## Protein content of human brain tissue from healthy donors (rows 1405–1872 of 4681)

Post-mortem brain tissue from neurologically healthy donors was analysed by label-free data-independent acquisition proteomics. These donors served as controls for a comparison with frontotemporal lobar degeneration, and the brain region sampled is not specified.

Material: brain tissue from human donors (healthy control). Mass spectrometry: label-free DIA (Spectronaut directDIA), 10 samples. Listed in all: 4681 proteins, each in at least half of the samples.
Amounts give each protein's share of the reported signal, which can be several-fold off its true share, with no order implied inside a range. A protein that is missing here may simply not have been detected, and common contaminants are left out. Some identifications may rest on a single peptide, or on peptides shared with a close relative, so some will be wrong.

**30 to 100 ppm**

| gene | protein |
| --- | --- |
| ABCD3 | ATP-binding cassette sub-family D member 3 |
| ABHD12 | Lysophosphatidylserine lipase ABHD12 |
| ACTR10 | Actin-related protein 10 |
| ADAMTS10 | A disintegrin and metalloproteinase with thrombospondin motifs 10 |
| ADO | 2-aminoethanethiol dioxygenase |
| ADPRS | ADP-ribosylhydrolase ARH3 |
| AIP | AH receptor-interacting protein |
| ALDH3A2 | Aldehyde dehydrogenase family 3 member A2 |
| ALOX15 | Polyunsaturated fatty acid lipoxygenase ALOX15 |
| AMDHD2 | N-acetylglucosamine-6-phosphate deacetylase |
| ANKFY1 | Rabankyrin-5 |
| ANKRD46 | Ankyrin repeat domain-containing protein 46 |
| AP1G2 | AP-1 complex subunit gamma-like 2 |
| AP1S1 | AP-1 complex subunit sigma-1A |
| AP1S2 | AP-1 complex subunit sigma-2 |
| AP3S1 | AP-3 complex subunit sigma-1 |
| AP3S2 | AP-3 complex subunit sigma-2 |
| ARB2A | Cotranscriptional regulator ARB2A |
| ARHGDIG | Rho GDP-dissociation inhibitor 3 |
| ARHGEF7 | Rho guanine nucleotide exchange factor 7 |
| ARMT1 | Damage-control phosphatase ARMT1 |
| ASRGL1 | Isoaspartyl peptidase/L-asparaginase |
| ATP6V0C | V-type proton ATPase 16 kDa proteolipid subunit c |
| ATP6V1F | V-type proton ATPase subunit F |
| AVL9 | Late secretory pathway protein AVL9 homolog |
| BCR | Breakpoint cluster region protein |
| BRI3BP | BRI3-binding protein |
| BTN3A3 | Butyrophilin subfamily 3 member A3 |
| BUB3 | Mitotic checkpoint protein BUB3 |
| C2CD2L | Phospholipid transfer protein C2CD2L |
| C6orf132 | Uncharacterized protein C6orf132 |
| CA5B | Carbonic anhydrase 5B, mitochondrial |
| CABP1 | Calcium-binding protein 1 |
| CACNG2 | Voltage-dependent calcium channel gamma-2 subunit |
| CAMLG | Guided entry of tail-anchored proteins factor CAMLG |
| CAPRIN1 | Caprin-1 |
| CAPS | Calcyphosin |
| CARM1 | Histone-arginine methyltransferase CARM1 |
| CARMIL1 | F-actin-uncapping protein LRRC16A |
| CARS2 | Probable cysteine--tRNA ligase, mitochondrial |
| CASK | Peripheral plasma membrane protein CASK |
| CBL | E3 ubiquitin-protein ligase CBL |
| CBR4 | 3-oxoacyl-[acyl-carrier-protein] reductase |
| CCDC43 | Coiled-coil domain-containing protein 43 |
| CCDC51 | Mitochondrial potassium channel |
| CCDC92 | Coiled-coil domain-containing protein 92 |
| CEPT1 | Choline/ethanolaminephosphotransferase 1 |
| CERS4 | Ceramide synthase 4 |
| CFHR3 | Complement factor H-related protein 3 |
| CHCHD7 | Coiled-coil-helix-coiled-coil-helix domain-containing protein 7 |
| CHDH | Choline dehydrogenase, mitochondrial |
| CHMP2A | Charged multivesicular body protein 2a |
| CHMP6 | Charged multivesicular body protein 6 |
| CHMP7 | Charged multivesicular body protein 7 |
| CLINT1 | Clathrin interactor 1 |
| CLPB | Mitochondrial disaggregase |
| CLVS1 | Clavesin-1 |
| CNNM2 | Metal transporter CNNM2 |
| CNOT3 | CCR4-NOT transcription complex subunit 3 |
| CNPY3 | Protein canopy homolog 3 |
| COA7 | Cytochrome c oxidase assembly factor 7 |
| COPB2 | Coatomer subunit beta' |
| COQ5 | 2-methoxy-6-polyprenyl-1,4-benzoquinol methylase, mitochondrial |
| CORO2A | Coronin-2A |
| COX20 | Cytochrome c oxidase assembly protein COX20, mitochondrial |
| COX7A1 | Cytochrome c oxidase subunit 7A1, mitochondrial |
| CPNE3 | Copine-3 |
| CPOX | Oxygen-dependent coproporphyrinogen-III oxidase, mitochondrial |
| CPSF7 | Cleavage and polyadenylation specificity factor subunit 7 |
| CPT2 | Carnitine O-palmitoyltransferase 2, mitochondrial |
| CRYZL1 | Quinone oxidoreductase-like protein 1 |
| CSNK1G3 | Casein kinase I isoform gamma-3 |
| CTNNBL1 | Beta-catenin-like protein 1 |
| CTPS2 | CTP synthase 2 |
| CUL3 | Cullin-3 |
| CUL5 | Cullin-5 |
| CYB5B | Cytochrome b5 type B |
| CYP7B1 | Cytochrome P450 7B1 |
| CZIB | CXXC motif containing zinc binding protein |
| DAB2IP | Disabled homolog 2-interacting protein |
| DAP3 | Small ribosomal subunit protein mS29 |
| DBT | Lipoamide acyltransferase component of branched-chain alpha-keto acid dehydrogenase complex, mitochondrial |
| DCLK2 | Serine/threonine-protein kinase DCLK2 |
| DCTN5 | Dynactin subunit 5 |
| DDHD2 | Triacylglycerol hydrolase DDHD2 |
| DEK | Protein DEK |
| DHX15 | ATP-dependent RNA helicase DHX15 |
| DIP2C | Disco-interacting protein 2 homolog C |
| DIRAS1 | GTP-binding protein Di-Ras1 |
| DIRAS2 | GTP-binding protein Di-Ras2 |
| DLC1 | Rho GTPase-activating protein 7 |
| DNAJC5 | DnaJ homolog subfamily C member 5 |
| DNPEP | Aspartyl aminopeptidase |
| DYNC1I2 | Cytoplasmic dynein 1 intermediate chain 2 |
| DYNC1LI1 | Cytoplasmic dynein 1 light intermediate chain 1 |
| DYNLT3 | Dynein light chain Tctex-type 3 |
| EBP | 3-beta-hydroxysteroid-Delta(8),Delta(7)-isomerase |
| EIF1B | Eukaryotic translation initiation factor 1b |
| EIF2B1 | Translation initiation factor eIF2B subunit alpha |
| EIF3I | Eukaryotic translation initiation factor 3 subunit I |
| EIF3J | Eukaryotic translation initiation factor 3 subunit J |
| EIF3K | Eukaryotic translation initiation factor 3 subunit K |
| EIF4E | Eukaryotic translation initiation factor 4E |
| EIF5B | Eukaryotic translation initiation factor 5B |
| EIPR1 | EARP and GARP complex-interacting protein 1 |
| ELAVL3 | ELAV-like protein 3 |
| ELMO1 | Engulfment and cell motility protein 1 |
| ELOVL4 | Very long chain fatty acid elongase 4 |
| EMC1 | ER membrane protein complex subunit 1 |
| EMC7 | Endoplasmic reticulum membrane protein complex subunit 7 |
| EML2 | Echinoderm microtubule-associated protein-like 2 |
| EOGT | EGF domain-specific O-linked N-acetylglucosamine transferase |
| EPHX2 | Bifunctional epoxide hydrolase 2 |
| EPN3 | Epsin-3 |
| ERGIC1 | Endoplasmic reticulum-Golgi intermediate compartment protein 1 |
| ERLEC1 | Endoplasmic reticulum lectin 1 |
| ERO1A | ERO1-like protein alpha |
| EXOC7 | Exocyst complex component 7 |
| F3 | Tissue factor |
| FAM210B | Protein FAM210B, mitochondrial |
| FAM241B | Protein FAM241B |
| FAM83H | Protein FAM83H |
| FASTKD2 | FAST kinase domain-containing protein 2, mitochondrial |
| FIBP | Acidic fibroblast growth factor intracellular-binding protein |
| FKBP1B | Peptidyl-prolyl cis-trans isomerase FKBP1B |
| FMO5 | Flavin-containing monooxygenase 5 |
| FMR1 | Fragile X messenger ribonucleoprotein 1 |
| FNBP1 | Formin-binding protein 1 |
| FNTA | Protein farnesyltransferase/geranylgeranyltransferase type-1 subunit alpha |
| FOLH1 | Glutamate carboxypeptidase 2 |
| FXN | Frataxin, mitochondrial |
| GABBR1 | Gamma-aminobutyric acid type B receptor subunit 1 |
| GATM | Glycine amidinotransferase, mitochondrial |
| GCDH | Glutaryl-CoA dehydrogenase, mitochondrial |
| GDAP1L1 | Ganglioside-induced differentiation-associated protein 1-like 1 |
| GDE1 | Glycerophosphodiester phosphodiesterase 1 |
| GDPD1 | Lysophospholipase D GDPD1 |
| GET1 | Guided entry of tail-anchored proteins factor 1 |
| GFUS | GDP-L-fucose synthase |
| GGPS1 | Geranylgeranyl pyrophosphate synthase |
| GHDC | GH3 domain-containing protein |
| GMDS | GDP-mannose 4,6 dehydratase |
| GNG10 | Guanine nucleotide-binding protein G(I)/G(S)/G(O) subunit gamma-10 |
| GNG7 | Guanine nucleotide-binding protein G(I)/G(S)/G(O) subunit gamma-7 |
| GPAA1 | GPI-anchor transamidase component GPAA1 |
| GPT | Alanine aminotransferase 1 |
| GRIN1 | Glutamate receptor ionotropic, NMDA 1 |
| GSK3B | Glycogen synthase kinase-3 beta |
| GUCY1A2 | Guanylate cyclase soluble subunit alpha-2 |
| GUCY1B1 | Guanylate cyclase soluble subunit beta-1 |
| H1-10 | Histone H1.10 |
| H1-2 | Histone H1.2 |
| HABP4 | Intracellular hyaluronan-binding protein 4 |
| HACD2 | Very-long-chain (3R)-3-hydroxyacyl-CoA dehydratase 2 |
| HCCS | Holocytochrome c-type synthase |
| HDAC2 | Histone deacetylase 2 |
| HDDC2 | 5'-deoxynucleotidase HDDC2 |
| HEBP2 | Heme-binding protein 2 |
| HECW1 | E3 ubiquitin-protein ligase HECW1 |
| HERC4 | Probable E3 ubiquitin-protein ligase HERC4 |
| HIP1 | Huntingtin-interacting protein 1 |
| HK3 | Hexokinase-3 |
| HMGB3 | High mobility group protein B3 |
| HNRNPDL | Heterogeneous nuclear ribonucleoprotein D-like |
| HNRNPH3 | Heterogeneous nuclear ribonucleoprotein H3 |
| HOMER3 | Homer protein homolog 3 |
| HSD17B8 | (3R)-3-hydroxyacyl-CoA dehydrogenase |
| HSDL2 | Hydroxysteroid dehydrogenase-like protein 2 |
| HYKK | Hydroxylysine kinase |
| IARS1 | Isoleucine--tRNA ligase, cytoplasmic |
| IBA57 | Iron-sulfur cluster assembly factor IBA57, mitochondrial |
| INPP1 | Inositol polyphosphate 1-phosphatase |
| INTS3 | Integrator complex subunit 3 |
| IST1 | IST1 homolog |
| JMJD7 | Bifunctional peptidase and (3S)-lysyl hydroxylase JMJD7 |
| KATNA1 | Katanin p60 ATPase-containing subunit A1 |
| KCNA2 | Potassium voltage-gated channel subfamily A member 2 |
| KCNIP4 | Kv channel-interacting protein 4 |
| KHDRBS3 | KH domain-containing, RNA-binding, signal transduction-associated protein 3 |
| KIF27 | Kinesin-like protein KIF27 |
| KLHL38 | Kelch-like protein 38 |
| KPNA1 | Importin subunit alpha-5 |
| L2HGDH | L-2-hydroxyglutarate dehydrogenase, mitochondrial |
| LINC02872 | Uncharacterized protein encoded by LINC02872 |
| LMNB1 | Lamin-B1 |
| LRRC20 | Leucine-rich repeat-containing protein 20 |
| LSM2 | U6 snRNA-associated Sm-like protein LSm2 |
| LSM4 | U6 snRNA-associated Sm-like protein LSm4 |
| LSM6 | U6 snRNA-associated Sm-like protein LSm6 |
| LSM7 | U6 snRNA-associated Sm-like protein LSm7 |
| LSS | Lanosterol synthase |
| LYPLAL1 | Lysophospholipase-like protein 1 |
| LYRM1 | LYR motif-containing protein 1 |
| LYRM9 | LYR motif-containing protein 9 |
| LYSMD1 | LysM and putative peptidoglycan-binding domain-containing protein 1 |
| LYSMD2 | LysM and putative peptidoglycan-binding domain-containing protein 2 |
| LZIC | Protein LZIC |
| LZTFL1 | Leucine zipper transcription factor-like protein 1 |
| MACROD1 | ADP-ribose glycohydrolase MACROD1 |
| MACROH2A2 | Core histone macro-H2A.2 |
| MAF | Transcription factor Maf |
| MAGI2 | Membrane-associated guanylate kinase, WW and PDZ domain-containing protein 2 |
| MAGOH/MAGOHB | Protein mago nashi homolog |
| MAP2K4 | Dual specificity mitogen-activated protein kinase kinase 4 |
| MAPK8IP3 | C-Jun-amino-terminal kinase-interacting protein 3 |
| MAPK9 | Mitogen-activated protein kinase 9 |
| MARCHF5 | E3 ubiquitin-protein ligase MARCHF5 |
| MATR3 | Matrin-3 |
| MBOAT1 | Membrane-bound glycerophospholipid O-acyltransferase 1 |
| MCU | Calcium uniporter protein, mitochondrial |
| MEST | Mesoderm-specific transcript homolog protein |
| MICOS10 | MICOS complex subunit MIC10 |
| MIDEAS | Mitotic deacetylase-associated SANT domain protein |
| MOB3A | MOB kinase activator 3A |
| MOB4 | MOB-like protein phocein |
| MOCS2 | Molybdopterin synthase sulfur carrier subunit |
| MOV10 | Helicase MOV-10 |
| MRPL58 | Large ribosomal subunit protein mL62 |
| MRPS16 | Small ribosomal subunit protein bS16m |
| MRPS22 | Small ribosomal subunit protein mS22 |
| MRPS28 | Small ribosomal subunit protein bS1m |
| MSI2 | RNA-binding protein Musashi homolog 2 |
| MSRB2 | Methionine-R-sulfoxide reductase B2, mitochondrial |
| MT-ND4 | NADH-ubiquinone oxidoreductase chain 4 |
| MTMR1 | Phosphatidylinositol-3-phosphate phosphatase MTMR1 |
| MTSS2 | Protein MTSS 2 |
| MTX3 | Metaxin-3 |
| MVD | Diphosphomevalonate decarboxylase |
| MYBPC3 | Myosin-binding protein C, cardiac-type |
| MYO16 | Unconventional myosin-XVI |
| NACAD | NAC-alpha domain-containing protein 1 |
| NAE1 | NEDD8-activating enzyme E1 regulatory subunit |
| NAMPT | Nicotinamide phosphoribosyltransferase |
| NAPRT | Nicotinate phosphoribosyltransferase |
| NBEAL1 | Neurobeachin-like protein 1 |
| NCLN | BOS complex subunit NCLN |
| NCOR1 | Nuclear receptor corepressor 1 |
| NDUFA1 | NADH dehydrogenase [ubiquinone] 1 alpha subcomplex subunit 1 |
| NDUFA3 | NADH dehydrogenase [ubiquinone] 1 alpha subcomplex subunit 3 |
| NDUFA5 | NADH dehydrogenase [ubiquinone] 1 alpha subcomplex subunit 5 |
| NDUFV3 | NADH dehydrogenase [ubiquinone] flavoprotein 3, mitochondrial |
| NEU3 | Sialidase-3 |
| NHLRC2 | NHL repeat-containing protein 2 |
| NHSL2 | NHS-like protein 2 |
| NIT1 | Deaminated glutathione amidase |
| NPM1 | Nucleophosmin |
| NQO1 | NAD(P)H dehydrogenase [quinone] 1 |
| NT5C2 | Cytosolic purine 5'-nucleotidase |
| NT5DC1 | 5'-nucleotidase domain-containing protein 1 |
| NUDT16 | U8 snoRNA-decapping enzyme |
| NUDT21 | Cleavage and polyadenylation specificity factor subunit 5 |
| NUP93 | Nuclear pore complex protein Nup93 |
| OGFRL1 | Opioid growth factor receptor-like protein 1 |
| OPA3 | Optic atrophy 3 protein |
| OSBP | Oxysterol-binding protein 1 |
| OSBPL2 | Oxysterol-binding protein-related protein 2 |
| OSGEP | tRNA N6-adenosine threonylcarbamoyltransferase |
| OXA1L | Mitochondrial inner membrane protein OXA1L |
| P2RY12 | P2Y purinoceptor 12 |
| P2RY6 | P2Y purinoceptor 6 |
| PACS2 | Phosphofurin acidic cluster sorting protein 2 |
| PALLD | Palladin |
| PAXBP1 | PAX3- and PAX7-binding protein 1 |
| PBDC1 | Protein PBDC1 |
| PCDH19 | Protocadherin-19 |
| PCNP | PEST proteolytic signal-containing nuclear protein |
| PCYT1B | Choline-phosphate cytidylyltransferase B |
| PDF | Peptide deformylase, mitochondrial |
| PDP1 | [Pyruvate dehydrogenase [acetyl-transferring]]-phosphatase 1, mitochondrial |
| PEX5 | Peroxisomal targeting signal 1 receptor |
| PEX5L | PEX5-related protein |
| PFAS | Phosphoribosylformylglycinamidine synthase |
| PGAM4 | Probable phosphoglycerate mutase 4 |
| PGM3 | Phosphoacetylglucosamine mutase |
| PIK3CD | Phosphatidylinositol 4,5-bisphosphate 3-kinase catalytic subunit delta isoform |
| PIP5K1A | Phosphatidylinositol 4-phosphate 5-kinase type-1 alpha |
| PIP5K1C | Phosphatidylinositol 4-phosphate 5-kinase type-1 gamma |
| PIR | Pirin |
| PISD | Phosphatidylserine decarboxylase proenzyme, mitochondrial |
| PLAA | Phospholipase A-2-activating protein |
| PLCXD3 | PI-PLC X domain-containing protein 3 |
| PLSCR4 | Phospholipid scramblase 4 |
| PLXNA2 | Plexin-A2 |
| PMPCA | Mitochondrial-processing peptidase subunit alpha |
| PNKD | Probable thioesterase PNKD |
| PNPLA6 | Patatin-like phospholipase domain-containing protein 6 |
| PNPLA8 | Calcium-independent phospholipase A2-gamma |
| PPAT | Amidophosphoribosyltransferase |
| PPID | Peptidyl-prolyl cis-trans isomerase D |
| PPM1B | Protein phosphatase 1B |
| PPP1R12A | Protein phosphatase 1 regulatory subunit 12A |
| PPP1R14A | Protein phosphatase 1 regulatory subunit 14A |
| PPP2R5A | Serine/threonine-protein phosphatase 2A 56 kDa regulatory subunit alpha isoform |
| PPP2R5D | Serine/threonine-protein phosphatase 2A 56 kDa regulatory subunit delta isoform |
| PRKG2 | cGMP-dependent protein kinase 2 |
| PRMT5 | Protein arginine N-methyltransferase 5 |
| PSMB8 | Proteasome subunit beta type-8 |
| PSMD14 | 26S proteasome non-ATPase regulatory subunit 14 |
| PSMD2 | 26S proteasome non-ATPase regulatory subunit 2 |
| PSMD4 | 26S proteasome non-ATPase regulatory subunit 4 |
| PSMD6 | 26S proteasome non-ATPase regulatory subunit 6 |
| PSMD8 | 26S proteasome non-ATPase regulatory subunit 8 |
| PSPC1 | Paraspeckle component 1 |
| PTCHD1 | Patched domain-containing protein 1 |
| PTPN9 | Tyrosine-protein phosphatase non-receptor type 9 |
| PTPRA | Receptor-type tyrosine-protein phosphatase alpha |
| PTPRE | Receptor-type tyrosine-protein phosphatase epsilon |
| PURG | Purine-rich element-binding protein gamma |
| QARS1 | Glutamine--tRNA ligase |
| QPRT | Nicotinate-nucleotide pyrophosphorylase [carboxylating] |
| RAB20 | Ras-related protein Rab-20 |
| RAB24 | Ras-related protein Rab-24 |
| RABGEF1 | Rab5 GDP/GTP exchange factor |
| RABGGTB | Geranylgeranyl transferase type-2 subunit beta |
| RABIF | Guanine nucleotide exchange factor MSS4 |
| RAPGEF2 | Rap guanine nucleotide exchange factor 2 |
| RASAL1 | RasGAP-activating-like protein 1 |
| RBP7 | Retinoid-binding protein 7 |
| RC3H2 | Roquin-2 |
| RDH13 | Retinol dehydrogenase 13 |
| RDH14 | Retinol dehydrogenase 14 |
| REEP6 | Receptor expression-enhancing protein 6 |
| RENBP | N-acylglucosamine 2-epimerase |
| REXO2 | Oligoribonuclease, mitochondrial |
| RGS6 | Regulator of G-protein signaling 6 |
| RIMBP2 | RIMS-binding protein 2 |
| RMC1 | Regulator of MON1-CCZ1 complex |
| RNF7 | RING-box protein 2 |
| RNMT | mRNA cap guanine-N(7) methyltransferase |
| RNPEP | Aminopeptidase B |
| ROGDI | Protein rogdi homolog |
| RPL12 | Large ribosomal subunit protein uL11 |
| RPL13 | Large ribosomal subunit protein eL13 |
| RPL17 | Large ribosomal subunit protein uL22 |
| RPL24 | Large ribosomal subunit protein eL24 |
| RPL31 | Large ribosomal subunit protein eL31 |
| RPS10 | Small ribosomal subunit protein eS10 |
| RPS14 | Small ribosomal subunit protein uS11 |
| RPS16 | Small ribosomal subunit protein uS9 |
| RPS4Y1 | Small ribosomal subunit protein eS4, Y isoform 1 |
| RRAS | Ras-related protein R-Ras |
| RUVBL2 | RuvB-like 2 |
| S1PR1 | Sphingosine 1-phosphate receptor 1 |
| SART3 | Spliceosome associated factor 3, U4/U6 recycling protein |
| SCAMP3 | Secretory carrier-associated membrane protein 3 |
| SCN4B | Sodium channel regulatory subunit beta-4 |
| SCUBE2 | Signal peptide, CUB and EGF-like domain-containing protein 2 |
| SCYL1 | N-terminal kinase-like protein |
| SDHD | Succinate dehydrogenase [ubiquinone] cytochrome b small subunit, mitochondrial |
| SEC11C | Signal peptidase complex catalytic subunit SEC11C |
| SEC14L2 | SEC14-like protein 2 |
| SEC31A | Protein transport protein Sec31A |
| SEC62 | Translocation protein SEC62 |
| SELENOI | Ethanolaminephosphotransferase 1 |
| SERINC1 | Serine incorporator 1 |
| SFPQ | Splicing factor, proline- and glutamine-rich |
| SGO1 | Shugoshin 1 |
| SHFL | Shiftless antiviral inhibitor of ribosomal frameshifting protein |
| SHMT2 | Serine hydroxymethyltransferase, mitochondrial |
| SHTN1 | Shootin-1 |
| SIGMAR1 | Sigma non-opioid intracellular receptor 1 |
| SKIC8 | Superkiller complex protein 8 |
| SLC12A5 | Solute carrier family 12 member 5 |
| SLC15A2 | Solute carrier family 15 member 2 |
| SLC17A6 | Vesicular glutamate transporter 2 |
| SLC22A17 | Solute carrier family 22 member 17 |
| SLC25A13 | Electrogenic aspartate/glutamate antiporter SLC25A13, mitochondrial |
| SLC25A24 | Mitochondrial adenyl nucleotide antiporter SLC25A24 |
| SLC25A27 | Mitochondrial uncoupling protein 4 |
| SLC25A36 | Solute carrier family 25 member 36 |
| SLC27A4 | Long-chain fatty acid transport protein 4 |
| SLC30A1 | Proton-coupled zinc antiporter SLC30A1 |
| SLC5A6 | Sodium-dependent multivitamin transporter |
| SLC6A9 | Sodium- and chloride-dependent glycine transporter 1 |
| SLC7A11 | Cystine/glutamate transporter |
| SLC7A5 | Large neutral amino acids transporter small subunit 1 |
| SLC9A2 | Sodium/hydrogen exchanger 2 |
| SLC9A6 | Sodium/hydrogen exchanger 6 |
| SMDT1 | Essential MCU regulator, mitochondrial |
| SMTN | Smoothelin |
| SMYD5 | Protein-lysine N-trimethyltransferase SMYD5 |
| SNRNP70 | U1 small nuclear ribonucleoprotein 70 kDa |
| SNRPE | Small nuclear ribonucleoprotein E |
| SNRPF | Small nuclear ribonucleoprotein F |
| SNX27 | Sorting nexin-27 |
| SNX4 | Sorting nexin-4 |
| SPAG9 | C-Jun-amino-terminal kinase-interacting protein 4 |
| SPCS3 | Signal peptidase complex subunit 3 |
| SPG7 | Mitochondrial inner membrane m-AAA protease component paraplegin |
| SPR | Sepiapterin reductase |
| SPRYD7 | SPRY domain-containing protein 7 |
| SRI | Sorcin |
| SRSF6 | Serine/arginine-rich splicing factor 6 |
| SSR3 | Translocon-associated protein subunit gamma |
| STAM | Signal transducing adapter molecule 1 |
| STK38L | Serine/threonine-protein kinase 38-like |
| STS | Steryl-sulfatase |
| STT3A | Dolichyl-diphosphooligosaccharide--protein glycosyltransferase subunit STT3A |
| STT3B | Dolichyl-diphosphooligosaccharide--protein glycosyltransferase subunit STT3B |
| SUGT1 | Protein SGT1 homolog |
| SVIP | Small VCP/p97-interacting protein |
| SYN3 | Synapsin-3 |
| SYNJ2BP | Synaptojanin-2-binding protein |
| SYT12 | Synaptotagmin-12 |
| SYT5 | Synaptotagmin-5 |
| TACC1 | Transforming acidic coiled-coil-containing protein 1 |
| TAPBP | Tapasin |
| TATDN1 | Deoxyribonuclease TATDN1 |
| TBC1D13 | TBC1 domain family member 13 |
| TBC1D24 | TBC1 domain family member 24 |
| TCEAL5 | Transcription elongation factor A protein-like 5 |
| THEM6 | Protein THEM6 |
| THEMIS | Protein THEMIS |
| THOP1 | Thimet oligopeptidase |
| THYN1 | Thymocyte nuclear protein 1 |
| TIMM29 | Mitochondrial import inner membrane translocase subunit Tim29 |
| TIPRL | TIP41-like protein |
| TKFC | Triokinase/FMN cyclase |
| TM7SF2 | Delta(14)-sterol reductase TM7SF2 |
| TM9SF4 | Transmembrane 9 superfamily member 4 |
| TMCO1 | Calcium load-activated calcium channel |
| TMED2 | Transmembrane emp24 domain-containing protein 2 |
| TMED5 | Transmembrane emp24 domain-containing protein 5 |
| TMED7 | Transmembrane emp24 domain-containing protein 7 |
| TMEM178B | Transmembrane protein 178B |
| TMEM278 | Transmembrane protein 278 |
| TMEM43 | Transmembrane protein 43 |
| TMEM70 | Transmembrane protein 70, mitochondrial |
| TMTC3 | Protein O-mannosyl-transferase TMTC3 |
| TMX2 | Thioredoxin-related transmembrane protein 2 |
| TNFAIP8L3 | Tumor necrosis factor alpha-induced protein 8-like protein 3 |
| TNPO2 | Transportin-2 |
| TOMM34 | Mitochondrial import receptor subunit TOM34 |
| TOR1AIP1 | Torsin-1A-interacting protein 1 |
| TPBG | Trophoblast glycoprotein |
| TPR | Nucleoprotein TPR |
| TRAPPC4 | Trafficking protein particle complex subunit 4 |
| TRNT1 | CCA tRNA nucleotidyltransferase 1, mitochondrial |
| TSG101 | Tumor susceptibility gene 101 protein |
| TSPAN15 | Tetraspanin-15 |
| TSR2 | Pre-rRNA-processing protein TSR2 homolog |
| TTC27 | Tetratricopeptide repeat protein 27 |
| TTC9C | Tetratricopeptide repeat protein 9C |
| TUSC2 | Tumor suppressor candidate 2 |
| TXNDC12 | Thioredoxin domain-containing protein 12 |
| UAP1L1 | UDP-N-acetylhexosamine pyrophosphorylase-like protein 1 |
| UBA3 | NEDD8-activating enzyme E1 catalytic subunit |
| UBE2D1 | Ubiquitin-conjugating enzyme E2 D1 |
| UBE3A | Ubiquitin-protein ligase E3A |
| UBE4A | Ubiquitin conjugation factor E4 A |
| UBL4A | Ubiquitin-like protein 4A |
| UBLCP1 | Ubiquitin-like domain-containing CTD phosphatase 1 |
| UQCC2 | Ubiquinol-cytochrome c reductase complex assembly factor 2 |
| USP46 | Ubiquitin carboxyl-terminal hydrolase 46 |
| VIL1 | Villin-1 |
| VWA5A | von Willebrand factor A domain-containing protein 5A |
| WASH3P/WASH2P | Putative WAS protein family homolog 3 |
| WDR37 | WD repeat-containing protein 37 |
| WDR47 | WD repeat-containing protein 47 |
| WDR7 | WD repeat-containing protein 7 |
| WIPF3 | WAS/WASL-interacting protein family member 3 |
| XPO1 | Exportin-1 |
| ZER1 | Protein zer-1 homolog |
| ZFAND2B | AN1-type zinc finger protein 2B |
| ZFYVE9 | Zinc finger FYVE domain-containing protein 9 |
| ZMPSTE24 | CAAX prenyl protease 1 homolog |
| ZMYM4 | Zinc finger MYM-type protein 4 |
| ZNF532 | Zinc finger protein 532 |